== Rattus norvegicus Tra2b – Transformer-2 protein homolog beta ==

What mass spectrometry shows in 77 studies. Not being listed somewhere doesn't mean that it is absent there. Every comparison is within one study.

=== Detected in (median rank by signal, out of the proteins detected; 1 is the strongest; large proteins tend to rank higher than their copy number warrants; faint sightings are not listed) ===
- thymus; #200 of 3800 (1 study)
- INS-1 cells; #270 of 5000 (1 study)
- atrial cardiomyocytes; #380 of 4400 (1 study)
- bone marrow mesenchymal stromal cells; #720 of 7300 (1 study)
- INS-1 832/13 cells; #550 of 3200 (1 study)
- heart primordium; #850 of 7200 (1 study)
- R28 cells; #660 of 4200 (1 study)
- kidney tubules; #850 of 5900 (1 study)
- ependymal cells; #370 of 1100 (1 study)
- glomerulus; #880 of 6200 (1 study)
- primitive heart tube; #1000 of 7100 (1 study)
- NR8383 cells; #960 of 6000 (1 study)
- cardiomyocytes; #830 of 4000 (3 studies, 720 to 2700)
- spleen; #670 of 2600 (1 study)
- lung; #940 of 5100 (3 studies, 890 to 1100)
- testis; #800 of 3000 (4 studies, 720 to 900)
- INS-1E cells; #1200 of 6300 (2 studies, 900 to 1500)
- retina; #410 of 690 (1 study)
- nucleus accumbens; #1300 of 5900 (2 studies, 540 to 2000)
- submandibular gland; #1100 of 4700 (1 study)
- cortical neurons; #1100 of 4700 (1 study)
- colon; #860 of 1800 (1 study)
- kidney; #1300 of 4000 (6 studies, 1100 to 1900)
- astrocytes; #1300 of 3700 (1 study)
- oligodendrocyte precursor cells; #1200 of 3400 (1 study)
- brain; #1200 of 3200 (7 studies, 790 to 1800)
- visual cortex; #980 of 1900 (1 study)
- PC12 cells; #1300 of 3600 (1 study)
- cultured neuronal cells; #1800 of 6300 (1 study)
- spinal cord; #1800 of 5500 (2 studies, 1200 to 2400)
- skeletal muscle; #1400 of 3400 (1 study)
- liver; #1400 of 3400 (9 studies, middle half 1200 to 1900)
- RCS cells; #1400 of 3400 (1 study)
- cardiac fibroblasts; #1400 of 2800 (1 study)
- heart ventricle; #1300 of 2100 (1 study)
- neurointermediate lobe of pituitary; #2400 of 7400 (2 studies, 2100 to 2700)
- hippocampus; #2100 of 4800 (7 studies, 1600 to 3800)
- heart; #2000 of 4100 (6 studies, 1200 to 2800)
- spermatids; #2000 of 4200 (1 study)
- frontal cortex; #2300 of 5800 (2 studies, 1600 to 3100)
- cardiomyocyte-neuron co-culture; #1600 of 2500 (1 study)
- cerebellum molecular layer; #2300 of 5100 (1 study)
- neocortex; #1900 of 3300 (1 study)
- right atrium; #2600 of 5700 (1 study)
- heart left ventricle; #1800 of 2800 (1 study)
- medial amygdala; #2300 of 4500 (1 study)
- cerebral cortex; #2200 of 3900 (1 study)
- spermatocytes; #2300 of 4300 (1 study)
- left atrium; #2600 of 5600 (1 study)
- right ventricle; #2600 of 5300 (1 study)
- left ventricle; #2800 of 5400 (1 study)
- lateral septum; #2500 of 3800 (1 study)
- Sertoli cells; #3000 of 4400 (1 study)
- cerebellar white matter; #3200 of 4900 (1 study)
- trigeminal ganglion; #3300 of 4800 (1 study)

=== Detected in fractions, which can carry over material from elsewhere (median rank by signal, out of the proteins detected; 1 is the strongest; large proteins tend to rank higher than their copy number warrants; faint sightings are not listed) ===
- INS-1E cells, nucleus; #210 of 9300 (1 study)
- liver, microsomes; #200 of 5400 (1 study)
- forebrain, nucleus; #120 of 850 (1 study)
- spermatids, manchette; #300 of 1700 (1 study)
- L6 myoblasts, membranes; #1300 of 6200 (1 study)
- INS-1E cells, membranes; #1600 of 9300 (1 study)

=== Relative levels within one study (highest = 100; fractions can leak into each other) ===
- testis 100, spleen 85, lung 60, kidney 54, down to heart 31
- testis 100, kidney 68, lung 65, skeletal muscle 42
- fractions of INS-1E cells: nucleus 100, whole 11, membranes 5, cytoplasm 1

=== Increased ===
- ATG5 knockout vs wild type, in rat PC12 cells (total cell lysate): 1.7-fold (n=3)

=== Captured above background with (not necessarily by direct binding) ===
- wild-type 14-3-3 pull-down vs K49E mutant 14-3-3 pull-down, both with vehicle, in GST-14-3-3 epsilon pull-downs from cortical neuron lysate of embryonic rats: quantified only in WT vehicle (n=3)

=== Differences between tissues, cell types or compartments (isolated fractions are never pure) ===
- cardiac fibroblasts vs cardiomyocytes, in Rattus norvegicus: 6.8-fold higher (n=3)
- cytoplasm vs total lysate, in Rattus norvegicus INS-1E cells: 19-fold lower (n=3)
- membrane fraction vs total lysate, in Rattus norvegicus INS-1E cells: 2.6-fold lower (n=3)
- nucleus vs total lysate, in Rattus norvegicus INS-1E cells: 8.1-fold higher (n=3)
- skeletal muscle vs liver, both fresh frozen, in Rattus norvegicus: 2.3-fold lower (n=4)
- testis vs liver, both fresh frozen, in Rattus norvegicus: 2.2-fold higher (n=4)

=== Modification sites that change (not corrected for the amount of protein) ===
- S16 and/or S18 phosphorylation (P62997): aripiprazole vs untreated, in differentiated rat L6 myotubes: 3.4-fold lower (n=4)
- S26 phosphorylation (P62997): aripiprazole vs untreated, in differentiated rat L6 myotubes: 1.8-fold higher (n=4)
- S264 phosphorylation (P62997): hyperosmotic stress vs untreated, in differentiated rat L6 myotubes: 2.9-fold lower (n=3)
- S266 phosphorylation (P62997): hyperosmotic stress vs untreated, in differentiated rat L6 myotubes: 3.4-fold lower (n=3)
- S83 phosphorylation (P62997): hyperosmotic stress vs untreated, in differentiated rat L6 myotubes: 32-fold lower (n=3)
- S85 and/or S87 phosphorylation (P62997): hyperosmotic stress vs untreated, in differentiated rat L6 myotubes: 25-fold lower (n=3)
- S99 phosphorylation (P62997): aripiprazole vs untreated, in differentiated rat L6 myotubes: 9.6-fold lower (n=4)